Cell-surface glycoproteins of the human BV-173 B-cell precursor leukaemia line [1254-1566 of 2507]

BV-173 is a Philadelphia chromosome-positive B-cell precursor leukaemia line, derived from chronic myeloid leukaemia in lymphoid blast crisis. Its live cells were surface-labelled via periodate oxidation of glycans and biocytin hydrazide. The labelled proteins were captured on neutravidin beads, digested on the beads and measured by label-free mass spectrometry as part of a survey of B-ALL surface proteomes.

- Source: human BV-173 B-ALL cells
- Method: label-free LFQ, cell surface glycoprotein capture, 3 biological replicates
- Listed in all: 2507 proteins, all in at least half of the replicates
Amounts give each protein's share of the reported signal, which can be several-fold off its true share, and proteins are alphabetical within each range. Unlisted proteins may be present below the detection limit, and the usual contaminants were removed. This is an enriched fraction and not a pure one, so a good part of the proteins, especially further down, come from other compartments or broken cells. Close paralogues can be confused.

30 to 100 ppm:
- AAAS — usual location: nucleus and nuclear pore complex
- ACAD9 — usual location: mitochondrion
- ACAP1 — usual location: recycling endosome membrane
- ACOT9 — usual location: mitochondrion
- ACTR1A — usual location: cytoplasm and cytoskeleton
- ACTR2 — usual location: cytoplasm and cytoskeleton
- ADCY3 — usual location: cell membrane and cytoplasm
- AGPS — usual location: peroxisome
- ALDH1B1 — usual location: mitochondrion
- ALG5 — usual location: endoplasmic reticulum
- ANTXR2 — usual location: cell membrane and endoplasmic reticulum
- ANXA7
- AP2M1 — usual location: cell membrane and membrane
- AQR — usual location: nucleus and nucleoplasm
- ARFGAP2 — usual location: cytoplasm and Golgi
- ARHGAP17 — usual location: membrane and cytoplasm
- ARHGAP4 — usual location: cytoplasm
- ARID2 — usual location: nucleus
- ASCC3 — usual location: nucleus and cytoplasm
- ATP11A — usual location: cell membrane and early endosome
- ATP11B — usual location: recycling endosome membrane and early endosome
- ATP5PD — usual location: mitochondrion
- ATP6V0A2 — usual location: cell membrane and endosome membrane
- ATP6V1H — usual location: cytoplasmic vesicle and clathrin-coated vesicle membrane
- ATXN2L — usual location: membrane and cytoplasm
- AURKB — usual location: nucleus and chromosome
- B3GAT3 — usual location: Golgi
- BAG2
- BCR — usual location: postsynaptic density and cell projection
- BPTF — usual location: cytoplasm and nucleus
- BTAF1 — usual location: nucleus
- BTN3A2 — usual location: cell membrane
- C2CD5 — usual location: cytoplasmic vesicle membrane and cytoplasm
- CD63 — usual location: cell membrane and lysosome
- CD81 — usual location: cell membrane and basolateral cell membrane
- CDC37 — usual location: cytoplasm
- CDS2 — usual location: endoplasmic reticulum
- CELSR2 — usual location: cell membrane
- CERS2 — usual location: endoplasmic reticulum
- CHD1 — usual location: nucleus and cytoplasm
- CHID1 — usual location: secreted and lysosome
- CLASP2 — usual location: cytoplasm and cytoskeleton
- CLN6 — usual location: endoplasmic reticulum
- CNDP2 — usual location: cytoplasm
- CNOT3 — usual location: cytoplasm and nucleus
- CNP — usual location: membrane and melanosome
- COPE — usual location: cytoplasm and Golgi
- COQ5 — usual location: mitochondrion
- COQ8A — usual location: mitochondrion
- CORO7 — usual location: Golgi and cytoplasmic vesicle
- CPNE3 — usual location: nucleus and cytoplasm
- CPSF6 — usual location: nucleus and nucleoplasm
- CPSF7 — usual location: nucleus and cytoplasm
- CSNK2A3/CSNK2A1
- CTNNBL1 — usual location: nucleus and cytoplasm
- CUL1
- CWC22 — usual location: nucleus
- CYBA — usual location: cell membrane
- CYFIP1 — usual location: cytoplasm and perinuclear region
- CYRIB — usual location: membrane and mitochondrion
- DBN1 — usual location: cytoplasm and cell projection
- DCXR — usual location: membrane
- DDX23 — usual location: nucleus and chromosome
- DDX47 — usual location: nucleus and nucleolus
- DEK — usual location: nucleus
- DHCR7 — usual location: endoplasmic reticulum
- DLL1 — usual location: apical cell membrane and cell junction
- DNAAF5 — usual location: cytoplasm and dynein axonemal particle
- DNAJA3 — usual location: mitochondrion and cytoplasm
- DNAJC3 — usual location: endoplasmic reticulum
- DNM1L — usual location: cytoplasm and cytosol
- DNTT — usual location: nucleus
- DNTTIP2 — usual location: nucleus and nucleolus
- DOCK11
- DPYSL2 — usual location: cytoplasm and cytosol
- DTYMK
- EARS2 — usual location: mitochondrion
- EFR3A — usual location: cell membrane and cytoplasm
- EHD1 — usual location: recycling endosome membrane and early endosome membrane
- EIF2B5 — usual location: cytoplasm and cytosol
- EIF4E — usual location: cytoplasm and p-body
- ELOC — usual location: nucleus
- ELOVL1 — usual location: endoplasmic reticulum
- ELOVL5 — usual location: endoplasmic reticulum and cell projection
- EMC7 — usual location: endoplasmic reticulum
- EPB41 — usual location: cytoplasm and cytoskeleton
- ETHE1 — usual location: cytoplasm and nucleus
- EXOC4 — usual location: midbody and midbody ring
- FAM210A — usual location: membrane and mitochondrion
- FASTKD5 — usual location: mitochondrion
- FCGR2A — usual location: cell membrane
- FEN1 — usual location: nucleus and nucleolus
- FIBP — usual location: nucleus and endomembrane system
- FKBP2 — usual location: endoplasmic reticulum
- FTL — usual location: cytoplasmic vesicle and autophagosome
- FUBP1 — usual location: nucleus
- FUS — usual location: nucleus
- FZD2 — usual location: membrane and cell membrane
- GATAD2A — usual location: nucleus and chromosome
- GBF1 — usual location: Golgi and endoplasmic reticulum
- GMPS — usual location: cytoplasm and cytosol
- GNB2 — usual location: cytoplasm and perinuclear region
- GNL2 — usual location: nucleus and nucleolus
- GRB2 — usual location: nucleus and cytoplasm
- HAX1 — usual location: mitochondrion and endoplasmic reticulum
- HELLS — usual location: nucleus
- HNRNPAB — usual location: nucleus and cytoplasm
- HVCN1 — usual location: cell membrane and apical cell membrane
- IFNAR1 — usual location: cell membrane and late endosome
- IKBKB — usual location: cytoplasm and nucleus
- IL3RA — usual location: cell membrane
- IPO11 — usual location: cytoplasm and nucleus
- ITFG1 — usual location: secreted and membrane
- ITPA — usual location: cytoplasm
- JAK1 — usual location: endomembrane system
- KAT7 — usual location: nucleus and chromosome
- KIF2A — usual location: cytoplasm and cytoskeleton
- KIF2C — usual location: cytoplasm and cytoskeleton
- LARS2 — usual location: mitochondrion
- LAS1L — usual location: nucleus and nucleolus
- LAT2 — usual location: cell membrane
- LILRB4 — usual location: cell membrane
- LMBRD2 — usual location: cell membrane
- LPAR6 — usual location: cell membrane
- LPCAT1 — usual location: endoplasmic reticulum and Golgi
- LRBA — usual location: cell membrane and endoplasmic reticulum
- LRFN1 — usual location: membrane and synapse
- LRRFIP1 — usual location: nucleus and cytoplasm
- MAN2A1 — usual location: Golgi
- MAP1S — usual location: nucleus and cytoplasm
- MAP2K1 — usual location: cytoplasm and cytoskeleton
- MAT2A
- MBOAT7 — usual location: endoplasmic reticulum
- MCMBP — usual location: nucleus
- MGAT1 — usual location: Golgi and cytoplasm
- MKRN2 — usual location: cytoplasm and nucleus
- MRE11 — usual location: nucleus and chromosome
- MRPL12 — usual location: mitochondrion
- MRPL16 — usual location: mitochondrion
- MRPL19 — usual location: mitochondrion
- MRPL21 — usual location: mitochondrion
- MRPL22 — usual location: mitochondrion
- MRPL24 — usual location: mitochondrion
- MRPL4 — usual location: mitochondrion
- MRPL41 — usual location: mitochondrion
- MRPL43 — usual location: mitochondrion
- MRPL44 — usual location: mitochondrion
- MRPL49 — usual location: mitochondrion
- MRPL50 — usual location: mitochondrion
- MRPS12 — usual location: mitochondrion
- MRPS15 — usual location: mitochondrion
- MRPS2 — usual location: mitochondrion
- MRPS30 — usual location: mitochondrion
- MRPS31 — usual location: mitochondrion
- MRPS35 — usual location: mitochondrion
- MRPS7 — usual location: mitochondrion
- MRPS9 — usual location: mitochondrion
- MRTO4 — usual location: nucleus and nucleolus
- MTA1 — usual location: nucleus and cytoplasm
- MYORG — usual location: nucleus and endoplasmic reticulum
- NAP1L1 — usual location: nucleus and melanosome
- NASP — usual location: cytoplasm and nucleus
- NBN — usual location: nucleus and chromosome
- NCAPG — usual location: nucleus and cytoplasm
- NDUFA13 — usual location: mitochondrion and nucleus
- NDUFA4 — usual location: mitochondrion
- NDUFAB1 — usual location: mitochondrion
- NDUFB3 — usual location: mitochondrion
- NDUFB5 — usual location: mitochondrion
- NDUFB6 — usual location: mitochondrion
- NDUFB8 — usual location: mitochondrion
- NELFB — usual location: nucleus
- NIFK — usual location: nucleus and nucleolus
- NIPSNAP2 — usual location: mitochondrion
- NIPSNAP3A — usual location: cytoplasm and cytosol
- NLN — usual location: mitochondrion and cytoplasm
- NOB1 — usual location: nucleus
- NOC4L — usual location: nucleus and nucleolus
- NOL6 — usual location: nucleus and nucleolus
- NRAS/HRAS — usual location: cell membrane and Golgi
- NUDC — usual location: cytoplasm and cytoskeleton
- NUDT21 — usual location: nucleus and cytoplasm
- NUP188 — usual location: nucleus and nuclear pore complex
- ORAI3 — usual location: cell membrane
- OSBPL8 — usual location: endoplasmic reticulum and nucleus
- P4HA1 — usual location: endoplasmic reticulum
- PALS2 — usual location: membrane
- PARK7 — usual location: cell membrane and cytoplasm
- PCYOX1 — usual location: lysosome
- PDCD6 — usual location: endoplasmic reticulum and cytoplasmic vesicle
- PDHX — usual location: mitochondrion
- PFAS — usual location: cytoplasm
- PGD — usual location: cytoplasm
- PIGT — usual location: endoplasmic reticulum
- PLCG2 — usual location: membrane raft
- PNPT1 — usual location: cytoplasm and mitochondrion
- POLD3 — usual location: cytoplasm and nucleus
- POLR1C — usual location: nucleus and nucleolus
- POLR2C — usual location: nucleus
- POLR2E — usual location: nucleus and nucleolus
- POLR2H — usual location: nucleus and nucleolus
- POP1 — usual location: nucleus and nucleolus
- PPP1CB — usual location: cytoplasm and nucleus
- PPP2CA/PPP2CB — usual location: cytoplasm and nucleus
- PPP3CA/PPP3CB — usual location: cytoplasm and cell membrane
- PPP6R1 — usual location: cytoplasm
- PRDX2 — usual location: cytoplasm
- PRDX6 — usual location: cytoplasm and lysosome
- PRKD2 — usual location: cytoplasm and cell membrane
- PRMT5 — usual location: cytoplasm and nucleus
- PSMA5 — usual location: cytoplasm and nucleus
- PSMD12
- PSMD14
- PSME1
- PTGER4 — usual location: cell membrane
- PTPN11 — usual location: cytoplasm and nucleus
- PTRH2 — usual location: mitochondrion
- PUS1 — usual location: mitochondrion and nucleus
- PWP2 — usual location: nucleus and nucleolus
- QSOX2 — usual location: membrane and secreted
- RAB1A — usual location: Golgi and endoplasmic reticulum
- RAC1 — usual location: cell membrane and melanosome
- RANGAP1 — usual location: cytoplasm and nucleus
- RAP2C — usual location: cytoplasm and recycling endosome membrane
- RASSF2 — usual location: nucleus and cytoplasm
- RBBP7 — usual location: nucleus
- RCC1 — usual location: nucleus and chromosome
- RCL1 — usual location: nucleus and nucleolus
- RDH11 — usual location: endoplasmic reticulum
- RECQL — usual location: nucleus
- REPIN1 — usual location: nucleus and cytoplasm
- RHEB — usual location: endomembrane system and lysosome
- RIF1 — usual location: nucleus and chromosome
- ROCK1 — usual location: cytoplasm and cytoskeleton
- RPL36AL — usual location: cytoplasm
- RPS19 — usual location: cytoplasm and nucleus
- RPS28 — usual location: cytoplasm and cytosol
- RRAS2 — usual location: cell membrane and Golgi
- RTN3 — usual location: endoplasmic reticulum and Golgi
- SAFB — usual location: nucleus
- SEC24C — usual location: cytoplasmic vesicle and copii-coated vesicle membrane
- SEMA4A — usual location: cell membrane
- SENP3 — usual location: nucleus and nucleolus
- SEPTIN7 — usual location: cytoplasm and chromosome
- SFXN4 — usual location: mitochondrion
- SGPL1 — usual location: endoplasmic reticulum
- SKIC2 — usual location: nucleus and cytoplasm
- SLC1A3 — usual location: cell membrane
- SLC25A19 — usual location: mitochondrion
- SLC26A2 — usual location: cell membrane and apical cell membrane
- SLC5A3 — usual location: apical cell membrane and basolateral cell membrane
- SLFN11 — usual location: nucleus and chromosome
- SMARCA2 — usual location: nucleus
- SMARCB1 — usual location: nucleus
- SMARCC2 — usual location: nucleus
- SMARCE1 — usual location: nucleus
- SNTB1 — usual location: cell membrane and sarcolemma
- SOAT1 — usual location: endoplasmic reticulum
- SPTLC1 — usual location: endoplasmic reticulum
- SRSF1 — usual location: cytoplasm and nucleus
- SSB — usual location: nucleus
- STK26 — usual location: cytoplasm and Golgi
- STRBP — usual location: cytoplasm
- STX4 — usual location: cell membrane and cell projection
- SUCLA2 — usual location: mitochondrion
- SYMPK — usual location: cytoplasm and cytoskeleton
- TAGLN2
- TARS1 — usual location: cytoplasm
- TARS2 — usual location: mitochondrion
- TBC1D5 — usual location: endosome membrane and cytoplasmic vesicle
- TCIRG1 — usual location: membrane
- TELO2 — usual location: cytoplasm and membrane
- TESC — usual location: nucleus and cytoplasm
- TEX10 — usual location: nucleus and nucleoplasm
- TFB2M — usual location: mitochondrion
- TIMM23/TIMM23B — usual location: mitochondrion
- TMED4 — usual location: endoplasmic reticulum
- TMEM167A — usual location: Golgi
- TMEM87A — usual location: cell membrane and Golgi
- TNFRSF1B — usual location: cell membrane and secreted
- TOMM22 — usual location: mitochondrion
- TP53BP1 — usual location: nucleus and chromosome
- TPM3 — usual location: cytoplasm and cytoskeleton
- TPP2 — usual location: cytoplasm and nucleus
- TRAM1 — usual location: endoplasmic reticulum
- TRIP12 — usual location: nucleus and nucleoplasm
- TRPV2 — usual location: cell membrane and cytoplasm
- TUBA4A — usual location: cytoplasm and cytoskeleton
- TUBG1/TUBG2 — usual location: cytoplasm and cytoskeleton
- TUBGCP2 — usual location: cytoplasm and cytoskeleton
- UBR5 — usual location: nucleus and cytoplasm
- UPF2 — usual location: cytoplasm and perinuclear region
- URB2 — usual location: nucleus and nucleolus
- USP14 — usual location: cytoplasm and cell membrane
- USP36 — usual location: nucleus and nucleolus
- UTP11 — usual location: nucleus and nucleolus
- UTP18 — usual location: nucleus and nucleolus
- UXS1 — usual location: Golgi
- VAMP5 — usual location: cell membrane and endomembrane system
- VIRMA — usual location: nucleus and nucleoplasm
- VPS35 — usual location: cytoplasm and membrane
- VPS4A — usual location: late endosome membrane and midbody
- WARS1 — usual location: cytoplasm
- WASHC4 — usual location: early endosome
- WDR1 — usual location: cytoplasm and cytoskeleton
- WDR3 — usual location: nucleus and nucleolus
- XAB2 — usual location: nucleus
- XPO7 — usual location: cytoplasm and nucleus
- YME1L1 — usual location: mitochondrion
- YTHDC1 — usual location: nucleus
- YTHDF1 — usual location: cytoplasm and p-body
- YWHAB — usual location: cytoplasm and melanosome
- ZC3H18 — usual location: nucleus